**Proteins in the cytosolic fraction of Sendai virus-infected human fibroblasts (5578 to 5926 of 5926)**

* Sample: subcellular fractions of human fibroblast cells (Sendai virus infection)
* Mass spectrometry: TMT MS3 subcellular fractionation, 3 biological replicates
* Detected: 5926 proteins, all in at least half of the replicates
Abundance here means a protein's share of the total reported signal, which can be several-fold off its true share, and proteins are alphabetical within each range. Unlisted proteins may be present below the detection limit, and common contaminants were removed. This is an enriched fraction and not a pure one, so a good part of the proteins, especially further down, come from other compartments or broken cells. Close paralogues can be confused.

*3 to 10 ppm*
A disintegrin and metalloproteinase with thrombospondin motifs 2 (ADAMTS2); Adenylate cyclase type 3 (ADCY3); Adenylate cyclase type 6 (ADCY6); Activity-dependent neuroprotector homeobox protein 2 (ADNP2); Arf-GAP with GTPase, ANK repeat and PH domain-containing protein 1 (AGAP1); Aryl hydrocarbon receptor repressor (AHRR); Nucleic acid dioxygenase ALKBH1 (ALKBH1); Alkaline phosphatase, tissue-nonspecific isozyme (ALPL); Amphoterin-induced protein 2 (AMIGO2); Ankyrin repeat domain-containing protein 31 (ANKRD31); DNA dC->dU-editing enzyme APOBEC-3F (APOBEC3F); Apolipoprotein E (APOE); Rho GTPase-activating protein 32 (ARHGAP32); Rho GTPase-activating protein 39 (ARHGAP39); ADP-ribosylation factor-like protein 8A (ARL8A).
Arylsulfatase L (ARSL); Putative Polycomb group protein ASXL2 (ASXL2); Phospholipid-transporting ATPase VD (ATP10D); ATP synthase F(1) complex subunit epsilon, mitochondrial (ATP5F1E); Phospholipid-transporting ATPase ID (ATP8B2); UDP-GlcNAc:betaGal beta-1,3-N-acetylglucosaminyltransferase 9 (B3GNT9); Beta-1,4-galactosyltransferase 2 (B4GALT2); Beta-1,4-galactosyltransferase 3 (B4GALT3); Bcl-2-binding component 3, isoforms 1/2 (BBC3); BCL-6 corepressor (BCOR); BRD4-interacting chromatin-remodeling complex-associated protein (BICRA); Bridge-like lipid transfer protein family member 2 (BLTP2); Basic helix-loop-helix ARNT-like protein 1 (BMAL1); Polycomb complex protein BMI-1 (BMI1); Bone morphogenetic protein receptor type-2 (BMPR2).
Bromodomain and PHD finger-containing protein 3 (BRPF3); UPF0235 protein C15orf40 (C15orf40); UPF0711 protein C18orf21 (C18orf21); Nuclear nucleic acid-binding protein C1D (C1D); Calcium homeostasis modulator protein 2 (CALHM2); Caskin-1 (CASKIN1); CDC42 small effector protein 1 (CDC42SE1); Cell division control protein 6 homolog (CDC6); Cell division cycle-associated protein 7 (CDCA7); CDP-diacylglycerol--inositol 3-phosphatidyltransferase (CDIPT); Cyclin-dependent kinase-like 5 (CDKL5); Cyclin-dependent kinase inhibitor 3 (CDKN3); Centromere protein S (CENPS); Centrosomal protein of 164 kDa (CEP164); MICOS complex subunit MIC25 (CHCHD6).
Chondroitin sulfate synthase 2 (CHPF); Carbohydrate sulfotransferase 12 (CHST12); Claudin domain-containing protein 1 (CLDND1); Dual specificity protein kinase CLK1 (CLK1); Metal transporter CNNM4 (CNNM4); Cytochrome c oxidase assembly factor 1 homolog (COA1); Cytochrome c oxidase assembly factor 6 homolog (COA6); Collagen alpha-1(IV) chain (COL4A1); Ubiquinone biosynthesis O-methyltransferase, mitochondrial (COQ3); 2-methoxy-6-polyprenyl-1,4-benzoquinol methylase, mitochondrial (COQ5); Cytochrome c oxidase assembly protein COX11, mitochondrial (COX11); Cytochrome c oxidase assembly protein COX18, mitochondrial (COX18); Macrophage colony-stimulating factor 1 (CSF1); CXXC-type zinc finger protein 5 (CXXC5); Cytochrome b-245 chaperone 1 (CYBC1).
Dolichyl-diphosphooligosaccharide--protein glycosyltransferase subunit DAD1 (DAD1); DDB1- and CUL4-associated factor 5 (DCAF5); DENN domain-containing protein 2A (DENND2A); Decreased expression in renal and prostate cancer protein (DERPC); Diacylglycerol kinase theta (DGKQ); Dehydrodolichyl diphosphate synthase complex subunit DHDDS (DHDDS); Distal membrane-arm assembly complex protein 2 (DMAC2); Dynein axonemal heavy chain 5 (DNAH5); DnaJ homolog subfamily C member 24 (DNAJC24); DnaJ homolog subfamily C member 25 (DNAJC25); DNA (cytosine-5)-methyltransferase 3A (DNMT3A); Protein downstream neighbor of Son (DONSON); Cilium assembly protein DZIP1L (DZIP1L); EGF-containing fibulin-like extracellular matrix protein 1 (EFEMP1); Eukaryotic translation initiation factor 2-alpha kinase 3 (EIF2AK3).
ELAV-like protein 4 (ELAVL4); ETS-related transcription factor Elf-4 (ELF4); ER membrane protein complex subunit 10 (EMC10); Structure-specific endonuclease subunit EME1 (EME1); Ectonucleoside triphosphate diphosphohydrolase 7 (ENTPD7); Protein 4.1 (EPB41); Enhancer of polycomb homolog 1 (EPC1); Protein eva-1 homolog B (EVA1B); Coagulation factor XIII A chain (F13A1); Protein FAM3A (FAM3A); Protein FAM98C (FAM98C); E3 ubiquitin-protein ligase FANCL (FANCL); F-box/WD repeat-containing protein 5 (FBXW5); Ferredoxin-2, mitochondrial (FDX2); FIGNL1-interacting regulator of recombination and mitosis (FIRRM).
Ribitol 5-phosphate transferase FKRP (FKRP); Friend leukemia integration 1 transcription factor (FLI1); GA-binding protein subunit beta-1 (GABPB1); GA-binding protein subunit beta-2 (GABPB2); Polypeptide N-acetylgalactosaminyltransferase 3 (GALNT3); Growth arrest-specific protein 7 (GAS7); GTP cyclohydrolase 1 (GCH1); Glycerophosphodiester phosphodiesterase 1 (GDE1); GH3 domain-containing protein (GHDC); Golgi-associated plant pathogenesis-related protein 1 (GLIPR2); Guanine nucleotide-binding protein G(I)/G(S)/G(O) subunit gamma-2 (GNG2); Histone H3.3 (H3-3A); Very-long-chain (3R)-3-hydroxyacyl-CoA dehydratase 1 (HACD1); Headcase protein homolog (HECA); Homocysteine-responsive endoplasmic reticulum-resident ubiquitin-like domain member 1 protein (HERPUD1).
Hepatocyte growth factor activator serine protease (HGFAC); HMG domain-containing protein 3 (HMGXB3); Homeobox protein Hox-C11 (HOXC11); Histamine H1 receptor (HRH1); Iduronate 2-sulfatase (IDS); Interferon-induced transmembrane protein 3 (IFITM3); Immunoglobulin-like and fibronectin type III domain-containing protein 1 (IGFN1); Immunoglobulin superfamily member 8 (IGSF8); Interleukin-7 receptor subunit alpha (IL7R); Inhibitor of growth protein 1 (ING1); Inhibitor of growth protein 2 (ING2); Inhibitor of growth protein 3 (ING3); INO80 complex subunit B (INO80B); INO80 complex subunit D (INO80D); Interferon regulatory factor 1 (IRF1).
Interferon regulatory factor 3 (IRF3); Integrin beta-1-binding protein 1 (ITGB1BP1); Integral membrane protein 2B (ITM2B); E3 ubiquitin-protein ligase Jade-2 (JADE2); Protein jagunal homolog 1 (JAGN1); Kalirin (KALRN); KAT8 regulatory NSL complex subunit 1 (KANSL1); Histone acetyltransferase KAT5 (KAT5); BTB/POZ domain-containing protein KCTD18 (KCTD18); Lysine-specific demethylase 3A (KDM3A); Inactive histone-lysine N-methyltransferase 2E (KMT2E); Lethal(3)malignant brain tumor-like protein 2 (L3MBTL2); LIM domain-binding protein 1 (LDB1); Protein lin-7 homolog A (LIN7A); Leucine-rich repeats and immunoglobulin-like domains protein 2 (LRIG2).
Low-density lipoprotein receptor-related protein 2 (LRP2); Leucine-rich repeat protein 1 (LRR1); Leucine-rich repeat-containing protein 1 (LRRC1); Latent-transforming growth factor beta-binding protein 3 (LTBP3); Tumor necrosis factor receptor superfamily member 3 (LTBR); Mastermind-like protein 1 (MAML1); Microtubule-associated serine/threonine-protein kinase 3 (MAST3); Midkine (MDK); Mediator of RNA polymerase II transcription subunit 19 (MED19); Mediator of RNA polymerase II transcription subunit 31 (MED31); Major facilitator superfamily domain-containing protein 10 (MFSD10); Major facilitator superfamily domain-containing protein 6 (MFSD6); ER membrane protein complex subunit 5 (MMGT1); MAGUK p55 subfamily member 2 (MPP2); Large ribosomal subunit protein bL35m (MRPL35).
Large ribosomal subunit protein mL42 (MRPL42); Small ribosomal subunit protein bS18m (MRPS18C); Male-specific lethal 1 homolog (MSL1); MSL complex subunit 3 (MSL3); Transcription termination factor 4, mitochondrial (MTERF4); Metal regulatory transcription factor 1 (MTF1); Metal-response element-binding transcription factor 2 (MTF2); Methionyl-tRNA formyltransferase, mitochondrial (MTFMT); Structure-specific endonuclease subunit MUS81 (MUS81); Mitotic-spindle organizing protein 1 (MZT1); Nucleus accumbens-associated protein 2 (NACC2); NADH dehydrogenase [ubiquinone] 1 alpha subcomplex assembly factor 3 (NDUFAF3); NADH dehydrogenase [ubiquinone] 1 beta subcomplex subunit 8, mitochondrial (NDUFB8); Nuclear transcription factor Y subunit beta (NFYB); Neuroligin-1 (NLGN1).
Nucleolar protein 4-like (NOL4L); Nuclear receptor subfamily 4 group A member 3 (NR4A3); Acyl-coenzyme A diphosphatase NUDT19 (NUDT19); Dehydrodolichyl diphosphate synthase complex subunit NUS1 (NUS1); Protein NYNRIN (NYNRIN); ADP-ribose glycohydrolase OARD1 (OARD1); 2'-5'-oligoadenylate synthase 1 (OAS1); Obscurin (OBSCN); Protein Mis18-beta (OIP5); Inactive ubiquitin thioesterase OTULINL (OTULINL); 3-oxoacyl-[acyl-carrier-protein] synthase, mitochondrial (OXSM); P2X purinoceptor 4 (P2RX4); PPP2R1A-PPP2R2A-interacting phosphatase regulator 1 (PABIR1); Probable proline--tRNA ligase, mitochondrial (PARS2); High affinity cAMP-specific and IBMX-insensitive 3',5'-cyclic phosphodiesterase 8A (PDE8A).
Peptide deformylase, mitochondrial (PDF); Platelet endothelial aggregation receptor 1 (PEAR1); Peroxisomal trans-2-enoyl-CoA reductase (PECR); Polyhomeotic-like protein 3 (PHC3); Sesquipedalian-2 (PHETA2); PHD finger protein 12 (PHF12); Pleckstrin homology domain-containing family A member 1 (PLEKHA1); Pleckstrin homology domain-containing family A member 4 (PLEKHA4); Pleckstrin homology domain-containing family J member 1 (PLEKHJ1); Phospholipid phosphatase 1 (PLPP1); Phospholipid scramblase 3 (PLSCR3); Plexin-A2 (PLXNA2); Calcium-independent phospholipase A2-gamma (PNPLA8); DNA polymerase subunit gamma-1 (POLG); DNA polymerase eta (POLH).
POU domain, class 2, transcription factor 2 (POU2F2); Liprin-beta-2 (PPFIBP2); Protoporphyrinogen oxidase (PPOX); Protein phosphatase PTC7 homolog (PPTC7); Proline-rich protein 14 (PRR14); Presenilin-1 (PSEN1); Proline-serine-threonine phosphatase-interacting protein 2 (PSTPIP2); tRNA pseudouridine synthase-like 1 (PUSL1); Glutaminyl-peptide cyclotransferase-like protein (QPCTL); R3H domain-containing protein 4 (R3HDM4); Ras-related protein Rab-27B (RAB27B); Ras-related protein Rab-3D (RAB3D); DNA repair protein RAD51 homolog 2 (RAD51B); RNA-binding motif protein, X-linked 2 (RBMX2); Reticulophagy regulator 2 (RETREG2).
Reticulophagy regulator 3 (RETREG3); Inactive rhomboid protein 2 (RHBDF2); Ribosomal oxygenase 1 (RIOX1); GTP-binding protein Rit1 (RIT1); E3 ubiquitin ligase RNF121 (RNF121); Ribonuclease P protein subunit p25-like protein (RPP25L); Reticulon-2 (RTN2); Sterile alpha motif domain-containing protein 1 (SAMD1); Store-operated calcium entry-associated regulatory factor (SARAF); Selenoprotein F (SELENOF); Selenoprotein N (SELENON); Semaphorin-4C (SEMA4C); Selenide, water dikinase 2 (SEPHS2); Septin-6 (SEPTIN6); Vesicle transport protein SFT2B (SFT2D2).
Signal-induced proliferation-associated 1-like protein 2 (SIPA1L2); NAD-dependent protein deacylase sirtuin-6 (SIRT6); Solute carrier family 23 member 2 (SLC23A2); Mitochondrial adenyl nucleotide antiporter SLC25A25 (SLC25A25); Mitochondrial basic amino acids transporter (SLC25A29); Mitochondrial outer membrane protein SLC25A46 (SLC25A46); Solute carrier family 2, facilitated glucose transporter member 10 (SLC2A10); Solute carrier family 35 member E1 (SLC35E1); Slit homolog 3 protein (SLIT3); Zinc finger protein SNAI2 (SNAI2); Signal peptide peptidase-like 2B (SPPL2B); Sterol regulatory element-binding protein 2 (SREBF2); Serum response factor (SRF); Sushi repeat-containing protein SRPX (SRPX); Stomatin-like protein 1 (STOML1).
Syntaxin-binding protein 2 (STXBP2); Synaptogyrin-1 (SYNGR1); KICSTOR complex protein SZT2 (SZT2); TGF-beta-activated kinase 1 and MAP3K7-binding protein 3 (TAB3); Transcription initiation factor TFIID subunit 12 (TAF12); Transcription initiation factor TFIID subunit 3 (TAF3); Tapasin-related protein (TAPBPL); Threonine aspartase 1 (TASP1); TBC1 domain family member 12 (TBC1D12); TATA box-binding protein-like 2 (TBPL2); Tectonic-3 (TCTN3); Transferrin receptor protein 2 (TFR2); Thrombospondin-3 (THBS3); Threonine synthase-like 1 (THNSL1); Mitochondrial import inner membrane translocase subunit Tim8 B (TIMM8B).
TERF1-interacting nuclear factor 2 (TINF2); Thymidine kinase 2, mitochondrial (TK2); Transmembrane emp24 domain-containing protein 1 (TMED1); Transmembrane protein 128 (TMEM128); Transmembrane protein 181 (TMEM181); Transmembrane protein 201 (TMEM201); Transmembrane protein 50A (TMEM50A); Mechanosensitive cation channel TMEM63A (TMEM63A); Transmembrane protein 9B (TMEM9B); Trimethyllysine dioxygenase, mitochondrial (TMLHE); Protein O-mannosyl-transferase TMTC1 (TMTC1); Tumor necrosis factor receptor superfamily member 19 (TNFRSF19); Tumor necrosis factor receptor superfamily member 1A (TNFRSF1A); Mitochondrial import receptor subunit TOM6 homolog (TOMM6); Tubulin polymerization-promoting protein (TPPP).
tRNA-splicing endonuclease subunit Sen15 (TSEN15); Tetratricopeptide repeat protein 31 (TTC31); Transcription termination factor 1 (TTF1); Twist-related protein 1 (TWIST1); Thioredoxin domain-containing protein 11 (TXNDC11); S-adenosyl-L-methionine-dependent tRNA 4-demethylwyosine synthase TYW1 (TYW1); Ubiquitin-associated domain-containing protein 2 (UBAC2); Ubiquitin-like protein 3 (UBL3); Ubinuclein-2 (UBN2); UBX domain-containing protein 8 (UBXN8); Ceramide glucosyltransferase (UGCG); Serine/threonine-protein kinase ULK1 (ULK1); Putative E3 ubiquitin-protein ligase UNKL (UNKL); Ubiquinol-cytochrome-c reductase complex assembly factor 3 (UQCC3); Cytochrome b-c1 complex subunit Rieske, mitochondrial (UQCRFS1).
Upstream stimulatory factor 1 (USF1); Ubl carboxyl-terminal hydrolase 18 (USP18); Versican core protein (VCAN); Vacuole membrane protein 1 (VMP1); Vacuolar protein sorting-associated protein 26C (VPS26C); V-type immunoglobulin domain-containing suppressor of T-cell activation (VSIR); WAS protein family homolog 6 (WASH6P); Wilms tumor protein 1-interacting protein (WTIP); E3 SUMO-protein ligase ZBED1 (ZBED1); Zinc finger and BTB domain-containing protein 47 (ZBTB47); Zinc finger CCHC domain-containing protein 2 (ZCCHC2); Palmitoyltransferase ZDHHC20 (ZDHHC20); Zinc finger translocation-associated protein (ZFTA); Zinc fingers and homeoboxes protein 2 (ZHX2); Zinc finger protein 24 (ZNF24).
Zinc finger protein 316 (ZNF316); Zinc finger protein 33A (ZNF33A); Zinc finger protein 618 (ZNF618); ZZ-type zinc finger-containing protein 3 (ZZZ3).

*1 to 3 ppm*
Alpha/beta hydrolase domain-containing protein 17B (ABHD17B); Disintegrin and metalloproteinase domain-containing protein 23 (ADAM23); Complement C1s subcomponent (C1S); Chromodomain Y-like protein 2 (CDYL2); Cytochrome P450 4V2 (CYP4V2); Derlin-1 (DERL1); Early estrogen-induced gene 1 protein (EEIG1); Protein FAM133A (FAM133A); 3 beta-hydroxysteroid dehydrogenase type 7 (HSD3B7); Histone acetyltransferase KAT6A (KAT6A); MAPK regulated corepressor interacting protein 2 (MCRIP2); Sodium-dependent glucose transporter 1 (MFSD4B); Myoneurin (MYNN); N-acylethanolamine-hydrolyzing acid amidase (NAAA); Nucleoside diphosphate kinase 6 (NME6).
Otogelin-like protein (OTOGL); Protocadherin gamma-A4 (PCDHGA4); Prenylcysteine oxidase 1-like (PCYOX1L); E3 SUMO-protein ligase PIAS2 (PIAS2); Protein phosphatase 1D (PPM1D); Proline-rich transmembrane protein 3 (PRRT3); Prostaglandin E synthase (PTGES); Tyrosine-protein phosphatase non-receptor type 18 (PTPN18); Queuosine 5'-phosphate N-glycosylase/hydrolase (QNG1); Ras-related protein Rab-7b (RAB7B); RAB6A-GEF complex partner protein 2 (RGP1); E3 ubiquitin-protein ligase RNF185 (RNF185); Sodium/bile acid cotransporter 7 (SLC10A7); Reduced folate transporter (SLC19A1); Cyclic GMP-AMP phosphodiesterase SMPDL3A (SMPDL3A).
Spindlin-4 (SPIN4); Synaptophysin-like protein 2 (SYPL2); T-box transcription factor TBX5 (TBX5); Transmembrane protein 161A (TMEM161A); Tripartite motif-containing protein 14 (TRIM14); Ubiquitin-conjugating enzyme E2 E2 (UBE2E2); Ubiquitin carboxyl-terminal hydrolase 37 (USP37); YY1-associated factor 2 (YAF2).

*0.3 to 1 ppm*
Chondroitin sulfate synthase 3 (CHSY3); Protein eva-1 homolog A (EVA1A); GDNF-inducible zinc finger protein 1 (GZF1); Neural cell adhesion molecule 2 (NCAM2); E3 ubiquitin-protein ligase RNF19B (RNF19B); Sphingosine 1-phosphate receptor 3 (S1PR3); Semaphorin-5B (SEMA5B).